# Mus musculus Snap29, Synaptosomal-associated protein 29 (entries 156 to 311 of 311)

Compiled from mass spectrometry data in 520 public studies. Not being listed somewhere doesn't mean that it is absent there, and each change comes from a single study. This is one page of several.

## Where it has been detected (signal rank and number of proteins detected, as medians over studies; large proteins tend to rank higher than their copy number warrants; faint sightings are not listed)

- large intestine [#2900 of 7300 (1 study)]
- right atrium [#2500 of 5500 (1 study)]
- leukemia stem cells [#2700 of 6100 (2 studies, 1800 to 3600)]
- cortico-hippocampal neurons [#2100 of 3800 (1 study)]
- hypothalamus [#2700 of 6200 (6 studies, 2200 to 3300)]
- late 1-cell embryo [#2500 of 5200 (2 studies, 2200 to 2800)]
- reprogrammed hepatocytes [#2100 of 3800 (1 study)]
- B16 cells [#2600 of 5600 (1 study)]
- small cell lung cancer cells [#2700 of 5700 (1 study)]
- Paneth cells [#2400 of 4600 (1 study)]
- fibroblasts [#3100 of 7900 (1 study)]
- cecum [#2300 of 4200 (1 study)]
- mixed forebrain culture [#2100 of 3300 (1 study)]
- subcutaneous adipose tissue [#2800 of 6200 (2 studies, 2100 to 3600)]
- right ventricle [#2500 of 4900 (2 studies, 2400 to 2600)]
- preMegE bone marrow progenitors [#2300 of 4200 (1 study)]
- mammary tumor cells [#1900 of 2700 (1 study)]
- left atrium [#2700 of 5500 (1 study)]
- nucleus accumbens [#2700 of 5400 (1 study)]
- activated CD4+ T cells [#2500 of 4600 (2 studies, 2300 to 2700)]
- small intestine epithelium [#2400 of 4200 (2 studies, 2000 to 2800)]
- MIN6 cells [#3400 of 8300 (1 study)]
- gastrocnemius muscle [#2600 of 4700 (2 studies, 2500 to 2600)]
- lens [#2100 of 3200 (1 study)]
- neocortex [#2700 of 5100 (1 study)]
- morula [#2500 of 4300 (2 studies, 1700 to 3200)]
- immortalized macrophages [#2600 of 4900 (1 study)]
- sciatic nerve [#3000 of 6400 (5 studies, 1900 to 3100)]
- spinal cord [#2200 of 3500 (3 studies, 1900 to 2400)]
- cortical GFP-negative cells [#2600 of 4700 (1 study)]
- sublingual gland [#2400 of 3900 (1 study)]
- submandibular gland [#2300 of 3600 (1 study)]
- preosteoclasts [#2900 of 5600 (1 study)]
- primary myoblasts [#3000 of 6000 (1 study)]
- prefrontal cortex [#2900 of 5600 (4 studies, 2500 to 3600)]
- lung tumor [#2700 of 5000 (2 studies, 2700 to 2800)]
- intestinal organoids [#2900 of 5300 (2 studies, 2700 to 3000)]
- diaphragm [#3100 of 6100 (1 study)]
- left ventricle [#2700 of 4800 (2 studies, 2600 to 2800)]
- iKras PDAC cells [#2800 of 5100 (1 study)]
- alveolar type 2 cells [#2400 of 3700 (1 study)]
- embryonic stem cells [#2900 of 5500 (18 studies, middle half 2500 to 3500)]
- aorta [#2800 of 4800 (1 study)]
- calvarial osteoblasts [#2800 of 4800 (1 study)]
- BMA3.1A7 cells [#3000 of 5500 (1 study)]
- corpus callosum [#2900 of 5100 (2 studies, 2800 to 3000)]
- soleus muscle [#2900 of 4800 (5 studies, 1400 to 3400)]
- blastocyst [#2800 of 4400 (3 studies, 1400 to 3200)]
- pancreatic epithelial cells [#3100 of 5400 (1 study)]
- lymph node T cells [#3500 of 7000 (1 study)]
- skeletal muscle [#2600 of 3800 (6 studies, 1200 to 4300)]
- IMG microglial cells [#3700 of 7700 (2 studies, 3400 to 4000)]
- GT1-7 cells [#2600 of 3700 (1 study)]
- ML-1 cells [#3600 of 7000 (1 study)]
- LM3 cells [#3300 of 5800 (1 study)]
- pluripotent stem cells [#3700 of 7000 (1 study)]
- calvaria [#3000 of 4600 (1 study)]
- intestinal epithelial cells [#3800 of 7300 (1 study)]
- gastric epithelial cells [#3000 of 4400 (1 study)]
- brain endothelial cells [#3800 of 6400 (2 studies, 3700 to 4000)]
- Neuro-2a cells [#4100 of 7200 (2 studies, 3600 to 4600)]
- hepatocytes [#4200 of 7600 (3 studies, 540 to 5300)]
- ovary [#4100 of 6900 (2 studies, 3500 to 4700)]
- MH22a cells [#4000 of 6300 (1 study)]
- dorsal root ganglion [#4600 of 7900 (3 studies, 3100 to 4700)]
- cancer-associated fibroblasts [#3900 of 5500 (1 study)]
- head [#4000 of 5800 (1 study)]
- Hepa 1-6 cells [#4700 of 7800 (1 study)]
- somites [#5000 of 7500 (1 study)]
- posterior presomitic mesoderm [#5000 of 7400 (1 study)]
- anterior presomitic mesoderm [#5200 of 7500 (1 study)]

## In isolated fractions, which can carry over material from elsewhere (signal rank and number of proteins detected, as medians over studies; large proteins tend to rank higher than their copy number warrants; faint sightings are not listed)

- bone marrow-derived dendritic cells, phagosomes [#260 of 2300 (1 study)]
- heart, mitochondria [#420 of 1700 (1 study)]
- cortical neuron neurites, neurites [#870 of 4500 (1 study)]
- cerebral cortex, synaptoneurosomes [#1900 of 8600 (1 study)]
- kidney, nuclear extract [#1800 of 7200 (1 study)]
- bone marrow, cytoplasm [#1800 of 7300 (1 study)]
- small intestinal epithelial cells, membranes [#1700 of 6400 (1 study)]
- bone marrow, membranes [#2000 of 8500 (1 study)]
- lung, nuclear extract [#2000 of 7400 (1 study)]

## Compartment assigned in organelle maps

- endoplasmic reticulum (UniProt gives cytoplasm and Golgi) [cortical neurons, primary neurons]

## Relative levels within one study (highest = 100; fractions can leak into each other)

- spleen 100, thymus 71, lung 55
- cultured microglia 100, BV-2 cells 65, microglia 37
- kidney 100, liver 82, small intestine 73, brain 69, down to bone marrow 31
- dorsal spinal cord 100, paw skin 77, sciatic nerve 76, dorsal root ganglion 41
- fractions of neural stem cells: whole 100, cytosol 54, nucleus 18
- fractions of 4T1 cells: motile vesicles 100, small extracellular vesicles 55, blebbisomes 44, large extracellular vesicles 23, down to 2800 g pellet 22

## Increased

- trametinib plus nintedanib (7 days) vs untreated [secreted proteins in concentrated culture supernatant of mouse 9091 pancreatic cancer cells]: 1.8× (n=3)
- TLR9 ligand added vs none, in Rock1 knockout B cells stimulated with anti-IgM and anti-CD40 [splenic CD23+ B cells from mice, purified and stimulated in vitro]: 1.3× (n=4)
- DSS colitis day 10 vs healthy [decellularized extracellular matrix of colon from mice]: 2.5× (n=5)
- wild-type C. rodentium-attached cells (6 dpi) vs uninfected [EpCAM+ colonic epithelial cells sorted from distal colon of C57BL/6 mice]: 1.6× (n=3)
- CRM12 C. rodentium-attached cells (6 dpi) vs uninfected [EpCAM+ colonic epithelial cells sorted from distal colon of C57BL/6 mice]: 1.5× (n=3)
- 4 weeks high-fat diet then 4 weeks chow vs 8 weeks regular chow [epididymal visceral white adipose tissue of mice]: 1.8× (n=5)
- Ssbp1 knockout vs control [ultrapure mitochondria isolated from hearts of 17-week-old mice]: 2.4× (n=5)
- heterozygous Chchd10 mutant knock-in vs wild type [heart tissue of mice]: 1.5× (n=4)
- day 4 neutrophils vs day 0 progenitors, control cells [neutrophils differentiated from mouse Hoxb8 cells for 4 days vs mouse Hoxb8 cell-derived progenitors, before differentiation]: 1.7× (n=3)
- differentiated enterocyte-like state (Wnt inhibition with IWP-2) vs crypt-like state (Wnt stimulation with CHIR99021) [mini-gut organoids grown from mouse Lgr5+ intestinal stem cells in Matrigel]: 1.7× (n=3)
- differentiated (Wnt inhibition, IWP-2) vs crypt-like (Wnt stimulation, CHIR99021) [mini-gut organoids grown in Matrigel from mouse Lgr5+ intestinal stem cells]: 1.8× (n=3)
- ethanol vs untreated, in wild-type cells [mouse kidney medullary (KM) cells]: 3.1× (n=3)
- ethanol vs untreated, in Bbs4 knockout cells [mouse kidney medullary (KM) cells]: 2.1× (n=3)
- hepatocyte Tsc1 knockout vs wild type [livers of adult female mice after 24 h fasting]: 1.4× (n=4)
- hepatocyte Tsc1 knockout with RagA GTP vs wild type [livers of adult female mice after 24 h fasting]: 1.4× (n=4)
- high-fat diet vs regular chow diet, 3 months [liver of Ldlr-deficient mice]: 4.3× (n=6)
- hepatocyte-specific Atg7 knockout vs control [cytoplasmic fraction of livers from 3-month-old C57BL/6 mice]: 1.9×
- hepatocyte Atg7 knockout with p62 S351A vs control [cytoplasmic fraction of livers from 3-month-old C57BL/6 mice]: 1.6×
- hepatocyte Atg7 knockout with p62 T352A vs control [cytoplasmic fraction of livers from 3-month-old C57BL/6 mice]: 1.6×
- tirapazamine-resistant subline (kept in 5 µM tirapazamine) vs parental line [mouse MH22a hepatoma cells]: 1.4× (n=3)
- postnatal day 5 vs day 2 [oocytes isolated from mouse ovaries]: 2.3× (n=6)
- IFN-γ and LPS (24 h) vs untreated [mouse RAW264.7 macrophage cell line]: 2.1× (n=3, technical repeats)
- Pkp2 conditional knockout vs control [right ventricle of mice]: 1.3× (n=5)
- 4 weeks vs 1 week of age [spleen of C57BL/6J mice]: 1.6× (n=10)

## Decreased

- anti-IgM + anti-CD40 (40 h) vs naive [B cells purified from lymph nodes of adult C57BL/6 mice]: 1.7× (n=3)
- anti-IgM + anti-CD40 + IL-4 (40 h) vs naive [B cells purified from lymph nodes of adult C57BL/6 mice]: 1.8× (n=3)
- anti-IgM + IL-4 (40 h) vs naive [B cells purified from lymph nodes of adult C57BL/6 mice]: 1.6× (n=3)
- methyl beta-cyclodextrin (6 h) vs vehicle [membrane fraction of bone marrow cells from INR leukemic mice cultured ex vivo]: 1.6× (n=3)
- leukemia with heterozygous mutant IL7R vs control pro/pre-B cells [sorted CD45-intermediate B220-intermediate IgM-negative pro- and pre-B cell precursors from bone marrow of mice]: 1.8× (n=3)
- 4 weeks vs 1 week of age [brain of C57BL/6J mice]: 1.5× (n=9)
- CD3/CD28 activation for 24 h vs non-stimulated, empty vector [primary CD4+ T cells from mice transduced with an empty vector]: 1.7× (n=4)
- CD3/CD28 activation for 48 h vs non-stimulated, empty vector [primary CD4+ T cells from mice transduced with an empty vector]: 1.6× (n=4)
- CYLD-deficient vs wild-type, day 3 of reprogramming [mouse embryonic fibroblasts and early iPSC colonies during reprogramming with Yamanaka factors]: 1.7× (n=3)
- CYLD-deficient vs wild-type, day 4 of reprogramming [mouse embryonic fibroblasts and early iPSC colonies during reprogramming with Yamanaka factors]: 2.4× (n=3)
- 48 h of epiblast-like cell induction vs untreated [mouse embryonic stem cells (E14TG2a) differentiated towards epiblast-like cells]: 1.7× (n=4)
- 72 h of epiblast-like cell induction vs untreated [mouse embryonic stem cells (E14TG2a) differentiated towards epiblast-like cells]: 1.7× (n=4)
- epiblast-like stem cells (72 h) vs 2iL ground state [mouse E14Tg2a embryonic stem cells]: 1.7× (n=3)
- 2iL to serum/LIF for 3 days vs 2iL [mouse E14Tg2a embryonic stem cells]: 1.8× (n=3)
- 2iL to serum/LIF for 7 days vs 2iL [mouse E14Tg2a embryonic stem cells]: 1.9× (n=3)
- mTOR inhibitor (48 h) vs untreated [mouse E14 embryonic stem cells]: 1.6× (n=3)
- Ndufs4 knockout vs non-targeting control [allograft tumors of mouse melanoma cells grown in C57BL/6 mice]: 1.5× (n=4)
- 4F mini-oocytes (day 21) vs in vivo fully grown oocytes [oocyte-like cells (mini-oocytes) induced in culture from mouse embryonic stem cells vs fully grown oocytes collected from ovaries of mice]: 2× (n=3)
- 8F mini-oocytes (day 21) vs in vivo fully grown oocytes [oocyte-like cells (mini-oocytes) induced in culture from mouse embryonic stem cells vs fully grown oocytes collected from ovaries of mice]: 2.2× (n=3)
- 24 h 2D culture of primary hepatocytes vs whole liver [primary hepatocytes isolated from liver of adult male C57BL/6NTac mice and 2D-cultured vs liver of adult male C57BL/6NTac mice]: 4.8× (n=8)

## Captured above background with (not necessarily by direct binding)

- astrocyte TurboID pull-down vs tdTomato control pull-down, both PBS-injected [streptavidin pull-downs of biotinylated proteins from cortex of adult mice with astrocyte-specific AAV expression]: 5.2× (n=3)
- astrocyte TurboID pull-down vs tdTomato control pull-down, both LPS-injected [streptavidin pull-downs of biotinylated proteins from cortex of adult mice with astrocyte-specific AAV expression]: 11× (n=3)
- TH-Cre;Rosa26-TurboID biotinylated-protein pull-down vs wild-type without TurboID [streptavidin pull-downs from brainstem of adult mice]: quantified only in TurboID mice (n=3)
- APEX2-CDK3 proximity labeling vs control AAV [biotin-phenol proximity-labeled streptavidin pull-downs from AAV-infected primary mouse cortical neurons]: 8.4× (n=3)
- anti-IgLON5 antibody-induced IgLON5 cluster proximity labeling vs control IgG labeling [primary hippocampal neurons from wild-type neonatal mice cultured to DIV12, biotinylated by antibody-guided proximity labeling]: 5× (n=4)
- FLAG-Trnp1 pull-down vs untagged Trnp1 control [anti-FLAG pull-downs from nuclear extracts of mouse P19 cells expressing Trnp1]: quantified only in FLAG-Trnp1 (n=3)
- Advillin-Cre TurboID vs Cre-negative control, both given biotin water [streptavidin pull-downs from plantar paw skin of adult mice fed biotin water]: quantified only in TurboID peripheral terminals (n=9)
- neurofascin-155-TurboID proximity labelling vs no-TurboID control [streptavidin pull-downs from sternocleidomastoid muscle of biotin-injected mice]: quantified only in Nfasc-TurboID (n=2)
- Anxa1-Cre APEX2 pull-down vs Cre-negative control, Lrrk2 G2019S vehicle [streptavidin pull-downs of APEX2-biotinylated proteins from the striatum of adult mice with Anxa1-Cre-targeted dopamine axons]: quantified only in G2019S vehicle (n=3)

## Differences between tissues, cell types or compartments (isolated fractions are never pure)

- MoVes vs small EVs [extracellular vesicles from mouse 4T1 breast cancer cells]: 2× higher (n=3)
- MoVes vs large EVs [extracellular vesicles from mouse 4T1 breast cancer cells]: 3.7× higher (n=3)
- brain capillary fraction vs whole brain lysate [Mus musculus]: 2.3× lower (n=4)
- dorsal spinal cord vs dorsal root ganglia [Mus musculus]: 2.4× higher (n=6)
- kidney vs liver, ZT7 [Mus musculus nuclear extract]: 1.8× higher (n=3)
- lung vs kidney [Mus musculus]: quantified only in lung (n=3)
- lung vs liver, ZT7 [Mus musculus nuclear extract]: 1.9× higher (n=3)
- nucleus vs whole cell input [mouse neural stem cells]: 4.8× lower (n=4)
- nucleus vs cytosol [mouse neural stem cells]: 2.8× lower (n=4)
- pDC vs cDC1 [Mus musculus]: 1.5× higher (n=4)
- pDC vs cDC2 [Mus musculus]: 1.6× higher (n=4)
- TIS vs parental cell lysate [Mus musculus T-cell blasts]: 4× higher (n=3)
- exosomes vs parental cell lysate [Mus musculus T-cell blasts]: 2.1× higher (n=3)
- thymus vs spleen [Mus musculus]: 1.6× lower (n=3)

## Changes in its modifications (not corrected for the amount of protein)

- Y160 phosphotyrosine (Q9ERB0): Fgfr2 lacking exon 18 vs full-length Fgfr2 [mouse NMuMG mammary epithelial cells stably expressing the indicated construct]: 1.5× higher (n=3)
- Y191 phosphotyrosine (Q9ERB0): Fgfr2 lacking exon 18 vs full-length Fgfr2 [mouse NMuMG mammary epithelial cells stably expressing the indicated construct]: 2.9× higher (n=3)